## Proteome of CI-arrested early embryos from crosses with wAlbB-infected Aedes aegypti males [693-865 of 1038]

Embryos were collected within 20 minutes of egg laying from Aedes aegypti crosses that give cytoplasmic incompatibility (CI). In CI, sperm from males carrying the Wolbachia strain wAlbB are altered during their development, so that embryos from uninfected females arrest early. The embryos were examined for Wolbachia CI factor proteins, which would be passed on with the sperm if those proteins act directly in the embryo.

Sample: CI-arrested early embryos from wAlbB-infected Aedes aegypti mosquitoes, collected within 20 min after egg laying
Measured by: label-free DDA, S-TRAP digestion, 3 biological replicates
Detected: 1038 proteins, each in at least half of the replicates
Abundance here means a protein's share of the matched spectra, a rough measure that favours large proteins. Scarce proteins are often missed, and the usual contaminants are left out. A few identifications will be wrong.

| rank | gene name | accession | protein | abundance (%) | detected in |
| --- | --- | --- | --- | --- | --- |
| 693 | 5578812 | Q16HZ3 | Uncharacterized protein | 0.019 | 3/3 |
| 694 | 23687740 | A0A1S4G5Z6 | Oxidoreductase | 0.019 | 2/3 |
| 695 | 5573478 | A0A1S4FQS6 | SD-repeat containing protein B domain-containing protein | 0.019 | 3/3 |
| 696 | 5570432 | Q1HR85 | Large ribosomal subunit protein eL24 | 0.019 | 3/3 |
| 697 | 5566832 | Q179D9 | Serpin domain-containing protein | 0.019 | 3/3 |
| 698 | 5575328 | A0A6I8T5H0 | Phenoloxidase-activating factor 2 | 0.019 | 3/3 |
| 699 | 23687618 | Q6Q9G1 | Ribosomal protein L37 | 0.019 | 3/3 |
| 700 | 5579053 | Q16HK6 | Ubiquitin thioesterase OTU | 0.019 | 3/3 |
| 701 | eIF3-S5 | Q1HR47 | Eukaryotic translation initiation factor 3 subunit F | 0.019 | 3/3 |
| 702 | 5571932 | A0A903UHK9 | Phosphotransferase | 0.019 | 3/3 |
| 703 | 5570847 | Q16Y94 | Uncharacterized protein | 0.018 | 3/3 |
| 704 | 5579138 | A0A1S4G0K9 | Ketimine reductase mu-crystallin | 0.018 | 3/3 |
| 705 | 5579977 | Q170Z9 | NEDD8-activating enzyme E1 regulatory subunit | 0.018 | 3/3 |
| 706 | 5566028 | Q17B09 | Uncharacterized protein | 0.018 | 2/3 |
| 707 | 5564878 | Q1HRI9 | Mitochondrial cytochrome c | 0.018 | 2/3 |
| 708 | 5570989 | Q16XZ1 | Small nuclear ribonucleoprotein G | 0.018 | 2/3 |
| 709 | 5567075 | A0A1S4FBN2 | Peptidyl-prolyl cis-trans isomerase g, ppig | 0.018 | 2/3 |
| 710 | 5564212 | Q1HRL5 | 60S ribosomal protein L29 | 0.018 | 3/3 |
| 711 | 110679001 | A0A6I8U6Q1 | THAP4-like heme-binding beta-barrel domain-containing protein | 0.018 | 3/3 |
| 712 | 110681315 | Q17BT9 | Superoxide dismutase | 0.018 | 3/3 |
| 713 | 5569016 | Q1HRA5 | Mesencephalic astrocyte-derived neurotrophic factor homolog | 0.018 | 3/3 |
| 714 | 5571667 | A0A1S4EZE3 | DNA/RNA non-specific endonuclease domain-containing protein | 0.018 | 3/3 |
| 715 | 5564668 | A0A6R5I075 | Lipase domain-containing protein | 0.018 | 3/3 |
| 716 | 5574066 | A0A903VHG3 | L-type lectin-like domain-containing protein | 0.018 | 3/3 |
| 717 | 5574494 | Q1HQD9 | Small nuclear ribonucleoprotein-associated protein | 0.017 | 3/3 |
| 718 | 5573238 | Q16TA7 | Succinate dehydrogenase [ubiquinone] iron-sulfur subunit, mitochondrial | 0.017 | 3/3 |
| 719 | 5572650 | Q17JZ6 | NADH dehydrogenase [ubiquinone] 1 beta subcomplex subunit 10 | 0.017 | 3/3 |
| 720 | 5566944 | A0A6I8TCM0 | TOG domain-containing protein | 0.017 | 3/3 |
| 721 | 23687880 | A0A1S4G6D0 | Angiotensin-converting enzyme | 0.017 | 3/3 |
| 722 | 5572925 | A0A1S4FPD7 | Isocitrate dehydrogenase | 0.017 | 3/3 |
| 723 | 5578236 | A0A903V103 | Apolipoprotein D | 0.017 | 3/3 |
| 724 | 5575181 | Q17PF0 | Acyl-coenzyme A oxidase | 0.017 | 3/3 |
| 725 | 110681523 | A0A0P6IV53 | Sm protein F | 0.017 | 3/3 |
| 726 | 5565612 | A0A6I8TB63 | Uncharacterized protein | 0.017 | 3/3 |
| 727 | A0A1S4F2V5 | A0A1S4F2V5 | Cathepsin L-like peptidase | 0.017 | 3/3 |
| 728 | 5567996 | Q176C3 | Proteasome subunit beta | 0.017 | 3/3 |
| 729 | 5577484 | A0A6I8U4B3 | Probable ATP-dependent RNA helicase spindle-E | 0.017 | 3/3 |
| 730 | spn-E | Q16JS8 | Probable ATP-dependent RNA helicase spindle-E | 0.017 | 3/3 |
| 731 | 5577349 | A0A1S4EVV2 | Large ribosomal subunit protein P1 | 0.017 | 2/3 |
| 732 | 110678133 | A0A903VQW7 | Acidic ribosomal protein P1 | 0.017 | 2/3 |
| 733 | 5578249 | A0A1S4G002 | Large ribosomal subunit protein P1 | 0.017 | 2/3 |
| 734 | 5565702 | Q16F10 | Uncharacterized protein | 0.017 | 2/3 |
| 735 | 5576302 | A0A1S4FWC3 | TUG-UBL1 domain-containing protein | 0.017 | 2/3 |
| 736 | 5572581 | Q16UH6 | Small nuclear ribonucleoprotein Sm D2 | 0.016 | 3/3 |
| 737 | 5573339 | A0A1S4FQA7 | Heparan n-sulfatase | 0.016 | 3/3 |
| 738 | 5566059 | J9HFH0 | Cytochrome b-c1 complex subunit 8 | 0.016 | 3/3 |
| 739 | 5564492 | Q17DA3 | dihydrolipoyllysine-residue acetyltransferase | 0.016 | 3/3 |
| 740 | 23687579 | A0A6I8TKL8 | Ubiquitin carboxyl-terminal hydrolase 7 | 0.016 | 3/3 |
| 741 | 5573990 | A0A6I8TDF2 | NADH dehydrogenase [ubiquinone] iron-sulfur protein 3, mitochondrial | 0.016 | 3/3 |
| 742 | 5569700 | Q170P3 | small monomeric GTPase | 0.016 | 3/3 |
| 743 | 5564225 | A0A6I8TQ65 | Ribose-phosphate pyrophosphokinase 2 | 0.016 | 3/3 |
| 744 | 5579952 | Q1HQP1 | Replication factor C | 0.016 | 3/3 |
| 745 | 5570396 | Q16Z72 | Uncharacterized protein | 0.016 | 3/3 |
| 746 | 5575161 | A0A6I8T3J9 | Trans-1,2-dihydrobenzene-1,2-diol dehydrogenase | 0.016 | 3/3 |
| 747 | 5569085 | Q17LW2 | Uncharacterized protein | 0.016 | 3/3 |
| 748 | 5570942 | A0A1S4FK50 | Uncharacterized protein | 0.016 | 3/3 |
| 749 | 5566772 | Q1HRM8 | 60S ribosomal protein L35 | 0.016 | 3/3 |
| 750 | 5567129 | A0A1S4FBV1 | Uncharacterized protein | 0.015 | 3/3 |
| 751 | SUI1 | Q5QC99 | Translation factor SUI1-like protein | 0.015 | 3/3 |
| 752 | 5579199 | A0A8W7IAF4 | Uncharacterized protein | 0.015 | 3/3 |
| 753 | 110680604 | A0A8W7J4S0 | Histone H2B | 0.015 | 3/3 |
| 754 | 5573473 | Q17AI3 | Uncharacterized protein | 0.015 | 3/3 |
| 755 | 5571900 | Q16W03 | small monomeric GTPase | 0.015 | 2/3 |
| 756 | 5564957 | A0A6I8U352 | dipeptidase E | 0.015 | 2/3 |
| 757 | 5571978 | Q16VR5 | AAA+ ATPase domain-containing protein | 0.015 | 2/3 |
| 758 | 5570063 | Q17LJ3 | Uncharacterized protein | 0.015 | 2/3 |
| 759 | AAEL006251 | Q176V0 | Ubiquitin-fold modifier 1 | 0.015 | 2/3 |
| 760 | 5576215 | Q1HQE4 | 40S ribosomal protein S26 | 0.015 | 2/3 |
| 761 | 5578103 | A0A1S4F4L2 | Regulator of microtubule dynamics protein 1 | 0.015 | 2/3 |
| 762 | 5568881 | A0A903U9P6 | Tumor protein D54 | 0.015 | 3/3 |
| 763 | 5574429 | Q16QW8 | NADH dehydrogenase [ubiquinone] 1 alpha subcomplex subunit 7 | 0.015 | 3/3 |
| 764 | 5571450 | Q16WV4 | NADH dehydrogenase [ubiquinone] 1 beta subcomplex subunit 5, mitochondrial | 0.015 | 3/3 |
| 765 | 5576351 | A0A6I8T757 | NAD(P)H-hydrate epimerase | 0.015 | 3/3 |
| 766 | 5577626 | Q1HR03 | Tetraspanin | 0.015 | 3/3 |
| 767 | GDH | Q2KQ98 | glutamate dehydrogenase | 0.015 | 3/3 |
| 768 | 5573374 | A0A8W7HZK6 | glutamate dehydrogenase | 0.015 | 3/3 |
| 769 | rept | Q16TA2 | RuvB-like helicase 2 | 0.015 | 2/3 |
| 770 | 5568586 | A0A1S4EXT0 | ABC transporter domain-containing protein | 0.015 | 3/3 |
| 771 | 5574385 | A0A1S4FSN6 | Uncharacterized protein | 0.015 | 3/3 |
| 772 | 5576861 | A0A6I8TMZ0 | Uncharacterized protein | 0.015 | 3/3 |
| 773 | 5577991 | Q17FM1 | Uncharacterized protein | 0.015 | 3/3 |
| 774 | 5579531 | A0A1S4G0L1 | Uncharacterized protein | 0.015 | 3/3 |
| 775 | 5566454 | A0A903UX22 | DNA/pantothenate metabolism flavoprotein C-terminal domain-containing protein | 0.015 | 3/3 |
| 776 | 5567358 | A0A1S4FCJ9 | Uncharacterized protein | 0.014 | 3/3 |
| 777 | 5579966 | A0A1S4FH42 | Nuclear pore complex protein Nup98-Nup96 | 0.014 | 3/3 |
| 778 | 5578941 | Q0IFY6 | Methionine aminopeptidase | 0.014 | 2/3 |
| 779 | 110679365 | A0A6I8U162 | Eukaryotic translation initiation factor 4 gamma 3 | 0.014 | 2/3 |
| 780 | 5574180 | Q1HQH0 | Delta-aminolevulinic acid dehydratase | 0.014 | 2/3 |
| 781 | 5570159 | Q16ZN6 | UMP-CMP kinase | 0.014 | 3/3 |
| 782 | 5572553 | A0A6I8TZ83 | E3 SUMO-protein ligase RanBP2 | 0.014 | 3/3 |
| 783 | 5575329 | Q17HP8 | Peptidase S1 domain-containing protein | 0.014 | 3/3 |
| 784 | 5573170 | A0A6I8T5R8 | Uncharacterized protein | 0.014 | 3/3 |
| 785 | 5565367 | Q17BX3 | Very long-chain specific acyl-CoA dehydrogenase, mitochondrial | 0.014 | 3/3 |
| 786 | 5574862 | Q16Q00 | Uncharacterized protein | 0.014 | 3/3 |
| 787 | 5564426 | A0A1S4G2C9 | CHK kinase-like domain-containing protein | 0.014 | 3/3 |
| 788 | 5572730 | A0A1S4FNY8 | MICOS complex subunit MIC60 | 0.014 | 3/3 |
| 789 | 5563763 | A0A6I8TPU9 | sulfite oxidase | 0.014 | 2/3 |
| 790 | 5563786 | Q1HRN0 | Large ribosomal subunit protein eL42 | 0.014 | 2/3 |
| 791 | 5572242 | Q16V68 | U6 snRNA-associated Sm-like protein LSm3 | 0.014 | 2/3 |
| 792 | 5574331 | Q17IJ3 | mannose-6-phosphate isomerase | 0.014 | 2/3 |
| 793 | 5570855 | Q16Y81 | Uncharacterized protein | 0.014 | 2/3 |
| 794 | 5569117 | A0A1S4FG94 | dihydrofolate reductase | 0.014 | 2/3 |
| 795 | 5564179 | Q17DK4 | Phosphatidylinositol transfer protein N-terminal domain-containing protein | 0.014 | 2/3 |
| 796 | 5566125 | A0A1S4F9V4 | Queuosine 5'-phosphate N-glycosylase/hydrolase | 0.014 | 2/3 |
| 797 | 5571642 | A0A1S4EZD2 | Cytosol aminopeptidase domain-containing protein | 0.013 | 3/3 |
| 798 | 5579904 | A0A6I8T4D2 | SMP-30/Gluconolactonase/LRE-like region domain-containing protein | 0.013 | 3/3 |
| 799 | 5565230 | Q17C74 | Elongin-C | 0.013 | 3/3 |
| 800 | 5570127 | A0A1S4FIN3 | F14p3.9 protein (auxin transport protein) | 0.013 | 3/3 |
| 801 | 5565594 | Q17BQ8 | Protein farnesyltransferase subunit beta | 0.013 | 3/3 |
| 802 | 5568914 | Q172Z9 | Uncharacterized protein | 0.013 | 3/3 |
| 803 | 5574815 | A0A1S4F242 | ATP-dependent RNA helicase | 0.013 | 3/3 |
| 804 | 5567139 | Q178I5 | Uncharacterized protein | 0.013 | 3/3 |
| 805 | 5573313 | Q16T33 | Translin-associated protein X | 0.013 | 3/3 |
| 806 | 110675781 | A0A903UKB1 | Apyrase | 0.013 | 3/3 |
| 807 | 5573688 | A0A903UUU2 | SHSP domain-containing protein | 0.013 | 3/3 |
| 808 | 5566468 | Q17A52 | Annexin | 0.013 | 3/3 |
| 809 | 5574637 | Q16QI6 | Uncharacterized protein | 0.013 | 3/3 |
| 810 | 5563848 | A0A6I8U9Z4 | DNA polymerase | 0.013 | 3/3 |
| 811 | 5570119 | A0A6I8TFE5 | G domain-containing protein | 0.013 | 3/3 |
| 812 | 5564467 | Q17DD3 | EF-hand domain-containing protein | 0.013 | 2/3 |
| 813 | 5578734 | Q17EW3 | Eukaryotic translation initiation factor 6 | 0.013 | 3/3 |
| 814 | 5579076 | A0A6I8TQL1 | Histone H2B | 0.013 | 3/3 |
| 815 | 5567583 | A0A1S4FCV3 | TOG domain-containing protein | 0.013 | 3/3 |
| 816 | 110678181 | A0A6I8U7I5 | Histone H2B | 0.013 | 3/3 |
| 817 | 5564577 | Q17D36 | Ferritin | 0.013 | 3/3 |
| 818 | 5574761 | Q16Q43 | Cytochrome c oxidase subunit 5A, mitochondrial | 0.013 | 3/3 |
| 819 | 110681427 | A0A903VKE8 | Ferrochelatase | 0.012 | 3/3 |
| 820 | 5570147 | Q1HRD0 | Mitochondrial import inner membrane translocase subunit | 0.012 | 3/3 |
| 821 | 5572735 | Q1HR30 | Vesicle coat complex COPII GTPase subunit SAR1 | 0.012 | 3/3 |
| 822 | 5566525 | Q17A05 | CTP synthase | 0.012 | 3/3 |
| 823 | 5566464 | Q17A56 | Ferrochelatase | 0.012 | 3/3 |
| 824 | 5564584 | A0A1S4F7M2 | Pyruvate dehydrogenase E1 component subunit beta | 0.012 | 3/3 |
| 825 | 5575668 | Q6ELZ8 | Sterol carrier protein 2 | 0.012 | 3/3 |
| 826 | 5576879 | A0A6I8T5Z3 | Nucleoside-diphosphate sugar epimerase | 0.012 | 3/3 |
| 827 | 5573540 | Q16SH6 | glutathione transferase | 0.012 | 3/3 |
| 828 | 5573231 | Q0IEH6 | Caprin-1 dimerization domain-containing protein | 0.012 | 2/3 |
| 829 | 5578382 | Q16IH8 | Uncharacterized protein | 0.012 | 2/3 |
| 830 | 5572154 | A0A6I8U9M6 | Lipocalin/cytosolic fatty-acid binding domain-containing protein | 0.012 | 2/3 |
| 831 | 5572845 | Q16U07 | Hsp90 chaperone protein kinase-targeting subunit | 0.012 | 2/3 |
| 832 | 5566119 | A0A2Z4EF26 | V-type proton ATPase subunit C | 0.012 | 2/3 |
| 833 | 5576346 | A0A1S4F332 | Saccharopine dehydrogenase NADP binding domain-containing protein | 0.012 | 2/3 |
| 834 | 5575696 | Q1HQL4 | Conserved insect protein | 0.012 | 2/3 |
| 835 | 5575707 | Q16NC6 | RNA helicase | 0.012 | 2/3 |
| 836 | 5577566 | Q1HR76 | Large ribosomal subunit protein eL43 | 0.012 | 2/3 |
| 837 | 110677914 | A0A6I8TXG6 | Uncharacterized protein | 0.012 | 2/3 |
| 838 | 5572595 | Q16UG1 | RNA helicase | 0.012 | 2/3 |
| 839 | 5571609 | Q1HQQ9 | Hypothetical conserved protein | 0.012 | 2/3 |
| 840 | 5570014 | Q17PZ8 | UBC core domain-containing protein | 0.012 | 2/3 |
| 841 | 5565351 | Q17BX2 | Leucine carboxyl methyltransferase 1 | 0.012 | 2/3 |
| 842 | 5578474 | A0A903VTJ0 | Histone H4 | 0.012 | 3/3 |
| 843 | 5565782 | A0A1S4F969 | Uncharacterized protein | 0.012 | 3/3 |
| 844 | 5568486 | A0A903U8I7 | PITH domain-containing protein | 0.012 | 2/3 |
| 845 | 5570415 | Q16Z52 | Mitotic spindle assembly checkpoint protein MAD2A | 0.012 | 2/3 |
| 846 | 5568133 | A0A1S4FDW5 | limulus clotting factor C | 0.012 | 3/3 |
| 847 | 5565652 | Q17BP4 | Uncharacterized protein | 0.012 | 3/3 |
| 848 | 110674166 | Q1HRM6 | Signal peptidase complex catalytic subunit SEC11 | 0.012 | 3/3 |
| 849 | AAEL003161 | Q17G75 | Adenylosuccinate synthetase | 0.012 | 3/3 |
| 850 | 5570786 | A0A1S4FJU4 | Metalloprotease m41 ftsh | 0.011 | 2/3 |
| 851 | 5565159 | A0A1S4F853 | Phenylalanine--tRNA ligase beta subunit | 0.011 | 2/3 |
| 852 | 5568482 | A0A1S4FEX4 | Rab32 | 0.011 | 2/3 |
| 853 | 110680778 | A0A8W7HIH9 | Activator of Hsp90 ATPase AHSA1-like N-terminal domain-containing protein | 0.011 | 2/3 |
| 854 | 5567131 | A0A6I8U3W5 | Activator of Hsp90 ATPase AHSA1-like N-terminal domain-containing protein | 0.011 | 2/3 |
| 855 | 5578065 | A0A1S4FZ87 | Tyrosinase copper-binding domain-containing protein | 0.011 | 2/3 |
| 856 | 5573418 | A0A1S4F0V4 | RNA helicase | 0.011 | 2/3 |
| 857 | 5573467 | A0A6I8TJN8 | Guanine nucleotide-binding protein alpha-q | 0.011 | 2/3 |
| 858 | 5566322 | A0A8W7HGH5 | Ornithine aminotransferase | 0.011 | 3/3 |
| 859 | 5577482 | A0A1S4FYD4 | NADH-cytochrome b5 reductase | 0.011 | 3/3 |
| 860 | 5569767 | A0A1S4FHU5 | Ketoreductase domain-containing protein | 0.011 | 3/3 |
| 861 | GSTe4 | Q5PY78 | glutathione transferase | 0.011 | 3/3 |
| 862 | 110677119 | A0A6I8U7M3 | Uncharacterized protein | 0.011 | 3/3 |
| 863 | 5577630 | Q1HRM4 | Cytochrome c oxidase subunit VIa/COX13 | 0.011 | 3/3 |
| 864 | 5567286 | Q178D3 | NADH dehydrogenase [ubiquinone] 1 subunit C2 | 0.011 | 3/3 |
| 865 | 23687858 | A0A0P6IVF7 | Tetraspanin | 0.011 | 3/3 |